Homo sapiens Zinc finger protein 567 (ZNF567) [Q8N184]

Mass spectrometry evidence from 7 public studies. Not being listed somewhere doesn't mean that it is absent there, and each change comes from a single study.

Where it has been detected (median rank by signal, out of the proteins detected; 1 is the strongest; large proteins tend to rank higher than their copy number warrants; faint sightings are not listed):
* myoblasts (Homo sapiens with Zika virus) — #2300 of 3300 (1 study)
* MDA-MB-231 cells — #5100 of 7700 (1 study)
* T-REx-293 cells — #5500 of 8900 (1 study)
* HEK293 cells — #6000 of 8700 (1 study)

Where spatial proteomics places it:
* nucleus — NCI-H1975 cells, NCI-H2009 cells, NCI-H727 cells

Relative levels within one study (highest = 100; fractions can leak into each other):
* P12-ICHIKAWA cells 100, 697 cells 93, LC4-1 cells 88, MHH-CALL-3 cells 83, down to ALL-PO cells 32

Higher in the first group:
* 5 uM brequinar (24 h) vs DMSO, in human PaTu-8988T pancreatic cancer cells: 1.6x (n=3)

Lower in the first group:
* palbociclib (7 days) vs DMSO, in serum-containing medium, in human MDA-MB-231 breast cancer cells: 1.5x (n=2)
* palbociclib (7 days) vs DMSO, serum-free medium for the last 24 h, in human MDA-MB-231 breast cancer cells: 1.3x (n=3)